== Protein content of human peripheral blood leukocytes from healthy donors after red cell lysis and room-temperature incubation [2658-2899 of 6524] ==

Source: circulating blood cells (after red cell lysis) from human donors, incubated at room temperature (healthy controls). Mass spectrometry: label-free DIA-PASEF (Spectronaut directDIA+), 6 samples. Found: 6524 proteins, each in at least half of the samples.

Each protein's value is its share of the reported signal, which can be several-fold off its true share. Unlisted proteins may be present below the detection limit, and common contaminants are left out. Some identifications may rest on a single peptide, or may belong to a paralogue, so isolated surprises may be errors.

gene,description,share (ppm)
CD99,CD99 antigen,22
IAH1,Isoamyl acetate-hydrolyzing esterase 1 homolog,22
UQCRH,"Cytochrome b-c1 complex subunit 6, mitochondrial",22
NRM,Nurim,22
MFF,Mitochondrial fission factor,22
ARMC6,Armadillo repeat-containing protein 6,22
MRE11,Double-strand break repair protein MRE11,22
PRNP,Major prion protein,22
MIA3,Transport and Golgi organization protein 1 homolog,22
TBC1D9B,TBC1 domain family member 9B,22
POFUT1,GDP-fucose protein O-fucosyltransferase 1,22
CXCL1,Growth-regulated alpha protein,22
GATAD2A,Transcriptional repressor p66-alpha,22
CHUK,Inhibitor of nuclear factor kappa-B kinase subunit alpha,22
CPD,Carboxypeptidase D,22
ATG4A,Cysteine protease ATG4A,22
SEC24B,Protein transport protein Sec24B,22
SIRPA,Tyrosine-protein phosphatase non-receptor type substrate 1,22
DGKZ,Diacylglycerol kinase zeta,22
TACC1,Transforming acidic coiled-coil-containing protein 1,22
PSMD10,26S proteasome non-ATPase regulatory subunit 10,22
RBCK1,RanBP-type and C3HC4-type zinc finger-containing protein 1,22
MT-ND4,NADH-ubiquinone oxidoreductase chain 4,22
ATE1,Arginyl-tRNA--protein transferase 1,22
M6PR,Cation-dependent mannose-6-phosphate receptor,22
RNF7,RING-box protein 2,22
AP4S1,AP-4 complex subunit sigma-1,22
SULT1A1,Sulfotransferase 1A1,22
COMMD6,COMM domain-containing protein 6,22
CIB1,Calcium and integrin-binding protein 1,22
SOS2,Son of sevenless homolog 2,22
NRF1,Nuclear respiratory factor 1,22
TBCD,Tubulin-specific chaperone D,22
IL17RA,Interleukin-17 receptor A,22
SRPK2,SRSF protein kinase 2,22
NUP160,Nuclear pore complex protein Nup160,22
COMT,Catechol O-methyltransferase,22
RBM14,RNA-binding protein 14,22
LGALS9,Galectin-9,22
MIA2,Melanoma inhibitory activity protein 2,22
HK2,Hexokinase-2,22
CMIP,C-Maf-inducing protein,22
MTMR14,"Phosphatidylinositol-3,5-bisphosphate 3-phosphatase MTMR14",22
AKT2,RAC-beta serine/threonine-protein kinase,22
ZNF512,Zinc finger protein 512,22
GALNT1,Polypeptide N-acetylgalactosaminyltransferase 1,22
FAF1,FAS-associated factor 1,22
CD200R1,Cell surface glycoprotein CD200 receptor 1,21
CAPN7,Calpain-7,21
SUMF2,Inactive C-alpha-formylglycine-generating enzyme 2,21
CBX5,Chromobox protein homolog 5,21
TJP2,Tight junction protein 2,21
CHID1,Chitinase domain-containing protein 1,21
ACBD3,Golgi resident protein GCP60,21
CUL1,Cullin-1,21
SNX15,Sorting nexin-15,21
EPHX2,Bifunctional epoxide hydrolase 2,21
DPM1,Dolichol-phosphate mannosyltransferase subunit 1,21
HSPBP1,Hsp70-binding protein 1,21
COMMD8,COMM domain-containing protein 8,21
PSAT1,Phosphoserine aminotransferase,21
RALBP1,RalA-binding protein 1,21
BIRC6,Dual E2 ubiquitin-conjugating enzyme/E3 ubiquitin-protein ligase BIRC6,21
HTT,Huntingtin,21
GC,Vitamin D-binding protein,21
ABHD16A,Phosphatidylserine lipase ABHD16A,21
SERPINE1,Plasminogen activator inhibitor 1,21
CCDC12,Coiled-coil domain-containing protein 12,21
PAG1,Phosphoprotein associated with glycosphingolipid-enriched microdomains 1,21
NDUFB1,NADH dehydrogenase [ubiquinone] 1 beta subcomplex subunit 1,21
NSUN2,RNA cytosine C(5)-methyltransferase NSUN2,21
SPART,Spartin,21
RNF181,E3 ubiquitin-protein ligase RNF181,21
TBC1D1,TBC1 domain family member 1,21
DDX23,Probable ATP-dependent RNA helicase DDX23,21
CAMKK2,Calcium/calmodulin-dependent protein kinase kinase 2,21
METAP1,Methionine aminopeptidase 1,21
FCHO1,F-BAR domain only protein 1,21
GPR84,G-protein coupled receptor 84,21
PTPRA,Receptor-type tyrosine-protein phosphatase alpha,21
LMTK2,Serine/threonine-protein kinase LMTK2,21
ASH2L,Set1/Ash2 histone methyltransferase complex subunit ASH2,21
CHAMP1,Chromosome alignment-maintaining phosphoprotein 1,21
LEMD3,Inner nuclear membrane protein Man1,21
CNOT1,CCR4-NOT transcription complex subunit 1,21
IGSF6,Immunoglobulin superfamily member 6,21
GTF2F2,General transcription factor IIF subunit 2,21
CUL5,Cullin-5,21
RGS10,Regulator of G-protein signaling 10,21
PILRA,Paired immunoglobin like type 2 receptor alpha,21
TXNDC12,Thioredoxin domain-containing protein 12,21
STK39,STE20/SPS1-related proline-alanine-rich protein kinase,21
STX5,Syntaxin-5,21
MFSD1,Lysosomal dipeptide transporter MFSD1,21
INF2,Inverted formin-2,21
MEGF9,Multiple epidermal growth factor-like domains protein 9,21
LY6G6F,Lymphocyte antigen 6 complex locus protein G6f,21
MSRB3,Methionine-R-sulfoxide reductase B3,21
SLFN14,Protein SLFN14,21
TMEM126A,Transmembrane protein 126A,21
DAPP1,Dual adapter for phosphotyrosine and 3-phosphotyrosine and 3-phosphoinositide,21
NAAA,N-acylethanolamine-hydrolyzing acid amidase,21
TRAPPC1,Trafficking protein particle complex subunit 1,21
UBL4A,Ubiquitin-like protein 4A,21
RMDN3,Regulator of microtubule dynamics protein 3,21
CP,Ceruloplasmin,21
CMAS,N-acylneuraminate cytidylyltransferase,21
SPRYD4,SPRY domain-containing protein 4,21
VPS51,Vacuolar protein sorting-associated protein 51 homolog,21
PPP4C,Serine/threonine-protein phosphatase 4 catalytic subunit,21
SPPL2A,Signal peptide peptidase-like 2A,21
NCKIPSD,NCK-interacting protein with SH3 domain,21
MYCBP2,E3 ubiquitin-protein ligase MYCBP2,21
CELF1,CUGBP Elav-like family member 1,21
RTEL1,Regulator of telomere elongation helicase 1,21
SULT1A3/SULT1A4,Sulfotransferase 1A3,20
IGHV3-7,Immunoglobulin heavy variable 3-7,20
DNPH1,5-hydroxymethyl-dUMP N-hydrolase,20
CRYZL1,Quinone oxidoreductase-like protein 1,20
DTX3L,E3 ubiquitin-protein ligase DTX3L,20
TESC,Calcineurin B homologous protein 3,20
CASP10,Caspase-10,20
LRSAM1,E3 ubiquitin-protein ligase LRSAM1,20
ACSL5,Long-chain-fatty-acid--CoA ligase 5,20
NDRG4,NDRG family member 4,20
BST2,Bone marrow stromal antigen 2,20
MAPK13,Mitogen-activated protein kinase 13,20
WDR11,WD repeat-containing protein 11,20
STARD9,StAR-related lipid transfer protein 9,20
ELP3,Elongator complex protein 3,20
OPA1,"Dynamin-like GTPase OPA1, mitochondrial",20
SUPT6H,Transcription elongation factor SPT6,20
RBMS1,"RNA-binding motif, single-stranded-interacting protein 1",20
OAS2,2'-5'-oligoadenylate synthase 2,20
IRGQ,Immunity-related GTPase family Q protein,20
FGFR1OP2,FGFR1 oncogene partner 2,20
KBTBD11,Kelch repeat and BTB domain-containing protein 11,20
SEC63,Translocation protein SEC63 homolog,20
LSM12,Protein LSM12,20
MTREX,Exosome RNA helicase MTR4,20
TRIM58,E3 ubiquitin-protein ligase TRIM58,20
GZMM,Granzyme M,20
G3BP1,Ras GTPase-activating protein-binding protein 1,20
FKBP11,Peptidyl-prolyl cis-trans isomerase FKBP11,20
CDIPT,CDP-diacylglycerol--inositol 3-phosphatidyltransferase,20
HTRA2,"Serine protease HTRA2, mitochondrial",20
AGTRAP,Type-1 angiotensin II receptor-associated protein,20
RBM10,RNA-binding protein 10,20
DGLUCY,"D-glutamate cyclase, mitochondrial",20
ALPL,"Alkaline phosphatase, tissue-nonspecific isozyme",20
VPS37A,Vacuolar protein sorting-associated protein 37A,20
NADK2,"NAD kinase 2, mitochondrial",20
TRAPPC13,Trafficking protein particle complex subunit 13,20
WIPI1,WD repeat domain phosphoinositide-interacting protein 1,20
SYNE3,Nesprin-3,20
VPS8,Vacuolar protein sorting-associated protein 8 homolog,20
HSDL2,Hydroxysteroid dehydrogenase-like protein 2,20
COPS8,COP9 signalosome complex subunit 8,20
RIN3,Ras and Rab interactor 3,20
CIRBP,Cold-inducible RNA-binding protein,20
RNASEH2A,Ribonuclease H2 subunit A,20
LETM1,Mitochondrial proton/calcium exchanger protein,20
POLR2L,"DNA-directed RNA polymerases I, II, and III subunit RPABC5",20
EMC2,ER membrane protein complex subunit 2,20
TRNT1,"CCA tRNA nucleotidyltransferase 1, mitochondrial",20
RASGRP4,RAS guanyl-releasing protein 4,20
HLA-B,"HLA class I histocompatibility antigen, B alpha chain",20
CREBBP,CREB-binding protein,20
LRCH4,Leucine-rich repeat and calponin homology domain-containing protein 4,20
U2SURP,U2 snRNP-associated SURP motif-containing protein,20
TAF9,Transcription initiation factor TFIID subunit 9,20
CCDC124,Coiled-coil domain-containing protein 124,20
DOK1,Docking protein 1,20
RPL23,Large ribosomal subunit protein uL14,20
TUT7,Terminal uridylyltransferase 7,20
OAS3,2'-5'-oligoadenylate synthase 3,20
FAHD2A,"Oxaloacetate tautomerase FAHD2A, mitochondrial",20
RSL1D1,Ribosomal L1 domain-containing protein 1,20
SPNS1,Protein spinster homolog 1,20
SFXN3,Sideroflexin-3,20
ZW10,Centromere/kinetochore protein zw10 homolog,20
INTS3,Integrator complex subunit 3,20
DR1,Protein Dr1,20
ARHGAP26,Rho GTPase-activating protein 26,20
MSH2,DNA mismatch repair protein Msh2,20
MCCC2,"Methylcrotonoyl-CoA carboxylase beta chain, mitochondrial",20
TM9SF3,Transmembrane 9 superfamily member 3,20
DGUOK,"Deoxyguanosine kinase, mitochondrial",19
NUP62,Nuclear pore glycoprotein p62,19
PIK3CG,"Phosphatidylinositol 4,5-bisphosphate 3-kinase catalytic subunit gamma isoform",19
FBXO6,F-box only protein 6,19
RAE1,mRNA export factor RAE1,19
CNIH4,Protein cornichon homolog 4,19
GFPT1,Glutamine--fructose-6-phosphate aminotransferase [isomerizing] 1,19
MBOAT7,Membrane-bound acylglycerophosphatidylinositol O-acyltransferase MBOAT7,19
RAB13,Ras-related protein Rab-13,19
HDDC2,5'-deoxynucleotidase HDDC2,19
TBC1D10B,TBC1 domain family member 10B,19
SLC35A5,UDP-sugar transporter protein SLC35A5,19
DERPC,Decreased expression in renal and prostate cancer protein,19
COMMD5,COMM domain-containing protein 5,19
PPIL4,Peptidyl-prolyl cis-trans isomerase-like 4,19
UTRN,Utrophin,19
BMX,Cytoplasmic tyrosine-protein kinase BMX,19
IGBP1,Immunoglobulin-binding protein 1,19
PPP4R1,Serine/threonine-protein phosphatase 4 regulatory subunit 1,19
ITGA2,Integrin alpha-2,19
ZDHHC20,Palmitoyltransferase ZDHHC20,19
UBE4A,Ubiquitin conjugation factor E4 A,19
PTPN11,Tyrosine-protein phosphatase non-receptor type 11,19
NEDD4,E3 ubiquitin-protein ligase NEDD4,19
SRA1,Steroid receptor RNA activator 1,19
GLS,"Glutaminase kidney isoform, mitochondrial",19
NUP85,Nuclear pore complex protein Nup85,19
MCTP2,Multiple C2 and transmembrane domain-containing protein 2,19
SMARCD2,SWI/SNF-related matrix-associated actin-dependent regulator of chromatin subfamily D member 2,19
FFAR2,Free fatty acid receptor 2,19
CD300LF,CMRF35-like molecule 1,19
IDH3G,"Isocitrate dehydrogenase [NAD] subunit gamma, mitochondrial",19
RNF123,E3 ubiquitin-protein ligase RNF123,19
DCAF7,DDB1- and CUL4-associated factor 7,19
AP3S1,AP-3 complex subunit sigma-1,19
SIRT5,"NAD-dependent protein deacylase sirtuin-5, mitochondrial",19
SYNJ1,Synaptojanin-1,19
ITPR1,"Inositol 1,4,5-trisphosphate-gated calcium channel ITPR1",19
N4BP1,NEDD4-binding protein 1,19
EIF2B5,Translation initiation factor eIF2B subunit epsilon,19
AP3M2,AP-3 complex subunit mu-2,19
NUDT18,8-oxo-dGDP phosphatase NUDT18,19
ALDH5A1,"Succinate-semialdehyde dehydrogenase, mitochondrial",19
TBC1D2B,TBC1 domain family member 2B,19
HIBCH,"3-hydroxyisobutyryl-CoA hydrolase, mitochondrial",19
ZNF22,Zinc finger protein 22,19
SLC27A3,Long-chain fatty acid transport protein 3,19
TMED2,Transmembrane emp24 domain-containing protein 2,19
FPGT,Fucose-1-phosphate guanylyltransferase,19
SKIC3,Superkiller complex protein 3,19
STK38L,Serine/threonine-protein kinase 38-like,19
CARS2,"Probable cysteine--tRNA ligase, mitochondrial",19
NUDT4,Diphosphoinositol polyphosphate phosphohydrolase 2,19
CANT1,Soluble calcium-activated nucleotidase 1,19
AGO3,Protein argonaute-3,19